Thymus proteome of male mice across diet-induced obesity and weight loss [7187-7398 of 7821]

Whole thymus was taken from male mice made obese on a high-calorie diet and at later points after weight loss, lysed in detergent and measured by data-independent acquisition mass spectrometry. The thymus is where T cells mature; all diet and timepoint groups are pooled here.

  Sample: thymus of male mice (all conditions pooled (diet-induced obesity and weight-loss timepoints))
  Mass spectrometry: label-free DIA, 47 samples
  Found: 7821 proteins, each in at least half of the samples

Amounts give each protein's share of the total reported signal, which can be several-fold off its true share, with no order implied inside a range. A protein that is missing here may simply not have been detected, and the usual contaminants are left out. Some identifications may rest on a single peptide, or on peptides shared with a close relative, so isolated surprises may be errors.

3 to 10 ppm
  Adnp2, Activity-dependent neuroprotector homeobox protein 2 [Q8CHC8]
  Apob, Apolipoprotein B-100 [E9Q414]
  Bcor, BCL-6 corepressor [Q8CGN4]
  Cd22, B-cell receptor CD22 [P35329]
  Cdca7l, Cell division cycle-associated 7-like protein [Q922M5]
  Cdk18, Cyclin-dependent kinase 18 [Q04899]
  Cenpo, Centromere protein O [Q8K015]
  Cep170b, Centrosomal protein of 170 kDa protein B [Q80U49]
  Crtc1, CREB-regulated transcription coactivator 1 [Q68ED7]
  Csnk1g2, Casein kinase I isoform gamma-2 [Q8BVP5]
  Cwf19l2, CWF19-like protein 2 [Q8BG79]
  Disc1, Disrupted in schizophrenia 1 homolog [Q811T9]
  Dusp12, Dual specificity protein phosphatase 12 [Q9D0T2]
  Fbxo2, F-box only protein 2 [Q80UW2]
  Fbxo30, F-box only protein 30 [Q8BJL1]
  Flcn, Folliculin [Q8QZS3]
  Hps5, BLOC-2 complex member HPS5 [P59438]
  Igf1r, Insulin-like growth factor 1 receptor [Q60751]
  Igh-VJ558, Ig heavy chain V region 108A [P01758]
  Irak1, Interleukin-1 receptor-associated kinase 1 [Q62406]
  Kat2b, Histone acetyltransferase KAT2B [Q9JHD1]
  Kcmf1, E3 ubiquitin-protein ligase KCMF1 [Q80UY2]
  Me3, NADP-dependent malic enzyme, mitochondrial [Q8BMF3]
  Mettl15, 12S rRNA N(4)-cytidine methyltransferase METTL15 [Q9DCL4]
  Mtbp, Mdm2-binding protein [Q8BJS8]
  Mtss2, Protein MTSS 2 [Q6P9S0]
  Nom1, Nucleolar MIF4G domain-containing protein 1 [Q3UFM5]
  Odr4, Protein odr-4 homolog [Q4PJX1]
  Phlda3, Pleckstrin homology-like domain family A member 3 [Q9WV95]
  Rap1gap, Rap1 GTPase-activating protein 1 [A2ALS5]
  Rbis, Ribosomal biogenesis factor [Q0VG62]
  Rhbdf2, Inactive rhomboid protein 2 [Q80WQ6]
  Rnf126, E3 ubiquitin-protein ligase RNF126 [Q91YL2]
  Selenom, Selenoprotein M [Q8VHC3]
  Sparcl1, SPARC-like protein 1 [P70663]
  Sugct, Succinyl-CoA:glutarate CoA-transferase [Q7TNE1]
  Taf1c, TATA box-binding protein-associated factor RNA polymerase I subunit C [Q6PDZ2]
  Tbc1d25, TBC1 domain family member 25 [A1A5B6]
  Tmem169, Transmembrane protein 169 [Q8BG50]
  Tmem38a, Trimeric intracellular cation channel type A [Q3TMP8]
  Tmem50b, Transmembrane protein 50B [Q9D1X9]
  Usp22, Ubiquitin carboxyl-terminal hydrolase 22 [Q5DU02]
  Zbtb44, Zinc finger and BTB domain-containing protein 44 [Q8R0A2]
  Zc3h3, Zinc finger CCCH domain-containing protein 3 [Q8CHP0]

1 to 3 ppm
  Abca7, ATP-binding cassette sub-family A member 7 [Q91V24]
  Abcb10, ATP-binding cassette sub-family B member 10, mitochondrial [Q9JI39]
  Adam9, Disintegrin and metalloproteinase domain-containing protein 9 [Q61072]
  Afg1l, AFG1-like ATPase [Q3V384]
  Akt3, RAC-gamma serine/threonine-protein kinase [Q9WUA6]
  Alg6, Dolichyl pyrophosphate Man9GlcNAc2 alpha-1,3-glucosyltransferase [Q3TAE8]
  Alpl, Alkaline phosphatase, tissue-nonspecific isozyme [P09242]
  Ambra1, Activating molecule in BECN1-regulated autophagy protein 1 [A2AH22]
  Anln, Anillin [Q8K298]
  Arhgap35, Rho GTPase-activating protein 35 [Q91YM2]
  Arhgap5, Rho GTPase-activating protein 5 [P97393]
  Arrdc1, Arrestin domain-containing protein 1 [Q99KN1]
  Atp5mc2/Atp5mc3/Atp5mc1, ATP synthase F(0) complex subunit C2, mitochondrial [P56383]
  Atp9b, Probable phospholipid-transporting ATPase IIB [P98195]
  Bap1, Ubiquitin carboxyl-terminal hydrolase BAP1 [Q99PU7]
  Bbc3, Bcl-2-binding component 3 [Q99ML1]
  Bdp1, Transcription factor TFIIIB component B'' homolog [Q571C7]
  Cacnb1, Voltage-dependent L-type calcium channel subunit beta-1 [Q8R3Z5]
  Camk2a, Calcium/calmodulin-dependent protein kinase type II subunit alpha [P11798]
  Cbx2, Chromobox protein homolog 2 [P30658]
  Ccdc127, Coiled-coil domain-containing protein 127 [Q3TC33]
  Ccdc61, Centrosomal protein CCDC61 [Q3UJV1]
  Ccdc69, Coiled-coil domain-containing protein 69 [Q3TCJ8]
  Ccl25, C-C motif chemokine 25 [O35903]
  Cdc42bpa, Serine/threonine-protein kinase MRCK alpha [Q3UU96]
  Cdc42bpg, Serine/threonine-protein kinase MRCK gamma [Q80UW5]
  Cep152, Centrosomal protein of 152 kDa [A2AUM9]
  Cep63, Centrosomal protein of 63 kDa [Q3UPP8]
  Chd6, Chromodomain-helicase-DNA-binding protein 6 [A3KFM7]
  Chfr, E3 ubiquitin-protein ligase CHFR [Q810L3]
  Cit, Citron Rho-interacting kinase [P49025]
  Cldn5, Claudin-5 [O54942]
  Clec12a, C-type lectin domain family 12 member A [Q504P2]
  Cln3, Battenin [Q61124]
  Clspn, Claspin [Q80YR7]
  Cnnm4, Metal transporter CNNM4 [Q69ZF7]
  Coq4, Ubiquinone biosynthesis protein COQ4 homolog, mitochondrial [Q8BGB8]
  Crocc, Rootletin [Q8CJ40]
  Cry1, Cryptochrome-1 [P97784]
  Cryba2, Beta-crystallin A2 [Q9JJV1]
  Csgalnact2, Chondroitin sulfate N-acetylgalactosaminyltransferase 2 [Q8C1F4]
  Cyb5r4, Cytochrome b5 reductase 4 [Q3TDX8]
  D3Ertd751e, UPF0462 protein C4orf33 homolog [Q8BGN2]
  Dapk1, Death-associated protein kinase 1 [Q80YE7]
  Dclk2, Serine/threonine-protein kinase DCLK2 [Q6PGN3]
  Dcun1d2, DCN1-like protein 2 [Q8BZJ7]
  Dgkq, Diacylglycerol kinase theta [Q6P5E8]
  Dnmbp, Dynamin-binding protein [Q6TXD4]
  Dus1l, tRNA-dihydrouridine(16/17) synthase [NAD(P)(+)]-like [Q8C2P3]
  Dus2, tRNA-dihydrouridine(20) synthase [NAD(P)+]-like [Q9D7B1]
  Dyrk1b, Dual specificity tyrosine-phosphorylation-regulated kinase 1B [Q9Z188]
  E2f2, Transcription factor E2F2 [P56931]
  Eml1, Echinoderm microtubule-associated protein-like 1 [Q05BC3]
  Exoc3l4, Exocyst complex component 3-like protein 4 [Q6DIA2]
  Ezh1, Histone-lysine N-methyltransferase EZH1 [P70351]
  Fam118a, Protein FAM118A [Q91YN1]
  Fbxo21, F-box only protein 21 [Q8VDH1]
  Fbxo5, F-box only protein 5 [Q7TSG3]
  Fggy, FGGY carbohydrate kinase domain-containing protein [A2AJL3]
  Fhl2, Four and a half LIM domains protein 2 [O70433]
  Filip1l, Filamin A-interacting protein 1-like [Q6P6L0]
  Fpgs, Folylpolyglutamate synthase, mitochondrial [P48760]
  Frmd6, FERM domain-containing protein 6 [Q8C0V9]
  Gab1, GRB2-associated-binding protein 1 [Q9QYY0]
  Gan, Gigaxonin [Q8CA72]
  Gas1, Growth arrest-specific protein 1 [Q01721]
  Gatb, Glutamyl-tRNA(Gln) amidotransferase subunit B, mitochondrial [Q99JT1]
  Ggta1, N-acetyllactosaminide alpha-1,3-galactosyltransferase [P23336]
  Gorasp1, Golgi reassembly-stacking protein 1 [Q91X51]
  Gprc5a, Retinoic acid-induced protein 3 [Q8BHL4]
  Grn, Progranulin [P28798]
  Gtpbp3, 5-taurinomethyluridine-[tRNA] synthase subunit GTPB3, mitochondrial [Q923K4]
  Gtpbp6, Putative GTP-binding protein 6 [Q3U6U5]
  Hax1, HCLS1-associated protein X-1 [O35387]
  Hfe, Hereditary hemochromatosis protein homolog [P70387]
  Hspb7, Heat shock protein beta-7 [P35385]
  Ifi211, Interferon-activable protein 211 [P0DOV1]
  Ift81, Intraflagellar transport protein 81 homolog [O35594]
  Ino80b, INO80 complex subunit B [Q99PT3]
  Kdm4b, Lysine-specific demethylase 4B [Q91VY5]
  Kdm5c, Lysine-specific demethylase 5C [P41230]
  Kdm6b, Lysine-specific demethylase 6B [Q5NCY0]
  Kiaa0319l, Dyslexia-associated protein KIAA0319-like protein [Q8K135]
  Kifap3, Kinesin-associated protein 3 [P70188]
  Lcn2, Neutrophil gelatinase-associated lipocalin [P11672]
  Lipt2, Octanoyl-[acyl-carrier-protein]:protein N-octanoyltransferase LIPT2, mitochondrial [Q9D009]
  Lrmda, Leucine-rich melanocyte differentiation-associated protein [Q9D9B4]
  Ltf, Lactotransferrin [P08071]
  Magi3, Membrane-associated guanylate kinase, WW and PDZ domain-containing protein 3 [Q9EQJ9]
  Matn2, Matrilin-2 [O08746]
  Med12l, Mediator of RNA polymerase II transcription subunit 12-like protein [Q8BQM9]
  Mib2, E3 ubiquitin-protein ligase MIB2 [Q8R516]
  Myoz1, Myozenin-1 [Q9JK37]
  Nadsyn1, Glutamine-dependent NAD(+) synthetase [Q711T7]
  Nbr1, Next to BRCA1 gene 1 protein [P97432]
  Neil3, Endonuclease 8-like 3 [Q8K203]
  Nek1, Serine/threonine-protein kinase Nek1 [P51954]
  Nol8, Nucleolar protein 8 [Q3UHX0]
  Notch1, Neurogenic locus notch homolog protein 1 [Q01705]
  Nr1h2, Oxysterols receptor LXR-beta [Q60644]
  Nrde2, Nuclear exosome regulator NRDE2 [Q80XC6]
  Nudt15, Nucleotide triphosphate diphosphatase NUDT15 [Q8BG93]
  Palm3, Paralemmin-3 [A2TJV2]
  Pard3, Partitioning defective 3 homolog [Q99NH2]
  Pard6g, Partitioning defective 6 homolog gamma [Q9JK84]
  Pcgf1, Polycomb group RING finger protein 1 [Q8R023]
  Pdcd1lg2, Programmed cell death 1 ligand 2 [Q9WUL5]
  Pdgfrb, Platelet-derived growth factor receptor beta [P05622]
  Pglyrp1, Peptidoglycan recognition protein 1 [O88593]
  Phf12, PHD finger protein 12 [Q5SPL2]
  Phka1, Phosphorylase b kinase regulatory subunit alpha, skeletal muscle isoform [P18826]
  Phyh, Phytanoyl-CoA dioxygenase, peroxisomal [O35386]
  Pigq, Phosphatidylinositol N-acetylglucosaminyltransferase subunit Q [Q9QYT7]
  Pik3r5, Phosphoinositide 3-kinase regulatory subunit 5 [Q5SW28]
  Pknox1, Homeobox protein PKNOX1 [O70477]
  Polr3e, DNA-directed RNA polymerase III subunit RPC5 [Q9CZT4]
  Ppm1e, Protein phosphatase 1E [Q80TL0]
  Ppp1r3a, Protein phosphatase 1 regulatory subunit 3A [Q99MR9]
  Prkd1, Serine/threonine-protein kinase D1 [Q62101]
  Ptgs2, Prostaglandin G/H synthase 2 [Q05769]
  Qprt, Nicotinate-nucleotide pyrophosphorylase [carboxylating] [Q91X91]
  Rbm47, RNA-binding protein 47 [Q91WT8]
  Recql5, ATP-dependent DNA helicase Q5 [Q8VID5]
  Retreg1, Reticulophagy regulator 1 [Q8VE91]
  Rspry1, RING finger and SPRY domain-containing protein 1 [Q8BVR6]
  Rufy2, RUN and FYVE domain-containing protein 2 [Q8R4C2]
  Sall2, Sal-like protein 2 [Q9QX96]
  Sema7a, Semaphorin-7A [Q9QUR8]
  Sgca, Alpha-sarcoglycan [P82350]
  Sh3bgr, SH3 domain-binding glutamic acid-rich protein [Q9WUZ7]
  Shprh, E3 ubiquitin-protein ligase SHPRH [Q7TPQ3]
  Siglec1, Sialoadhesin [Q62230]
  Slc25a45, Solute carrier family 25 member 45 [Q8CFJ7]
  Slc43a3, Equilibrative nucleobase transporter 1 [A2AVZ9]
  Slc7a7, Y+L amino acid transporter 1 [Q9Z1K8]
  Snrk, SNF-related serine/threonine-protein kinase [Q8VDU5]
  Snx13, Sorting nexin-13 [Q6PHS6]
  Snx16, Sorting nexin-16 [Q8C080]
  Srr, Serine racemase [Q9QZX7]
  Stac3, SH3 and cysteine-rich domain-containing protein 3 [Q8BZ71]
  Syde1, Rho GTPase-activating protein SYDE1 [Q9DBZ9]
  Synm, Synemin [Q70IV5]
  Tacstd2, Tumor-associated calcium signal transducer 2 [Q8BGV3]
  Tcf4, Transcription factor 4 [Q60722]
  Tfeb, Transcription factor EB [Q9R210]
  Timp2, Metalloproteinase inhibitor 2 [P25785]
  Tmco3, Transmembrane and coiled-coil domain-containing protein 3 [Q8BH01]
  Tnik, Traf2 and NCK-interacting protein kinase [P83510]
  Tp63, Tumor protein 63 [O88898]
  Tprn, Taperin [A2AI08]
  Traf4, TNF receptor-associated factor 4 [Q61382]
  Tspan8, Tetraspanin-8 [Q8R3G9]
  Tti2, TELO2-interacting protein 2 [Q8BGV4]
  Tubgcp5, Gamma-tubulin complex component 5 [Q8BKN5]
  Txndc2, Thioredoxin domain-containing protein 2 [Q6P902]
  Uaca, Uveal autoantigen with coiled-coil domains and ankyrin repeats [Q8CGB3]
  Ubn2, Ubinuclein-2 [Q80WC1]
  Wdfy3, WD repeat and FYVE domain-containing protein 3 [Q6VNB8]
  Wdr59, GATOR2 complex protein WDR59 [Q8C0M0]
  Wfikkn2, WAP, Kazal, immunoglobulin, Kunitz and NTR domain-containing protein 2 [Q7TQN3]
  Wipi1, WD repeat domain phosphoinositide-interacting protein 1 [Q8R3E3]
  Zbtb20, Zinc finger and BTB domain-containing protein 20 [Q8K0L9]
  Zfand3, AN1-type zinc finger protein 3 [Q497H0]
  Zfpm1, Zinc finger protein ZFPM1 [O35615]
  Zmat3, Zinc finger matrin-type protein 3 [O54836]
  Znf106, Zinc finger protein 106 [O88466]
  Znf330, Zinc finger protein 330 [Q922H9]
  Zswim6, Zinc finger SWIM domain-containing protein 6 [Q80TB7]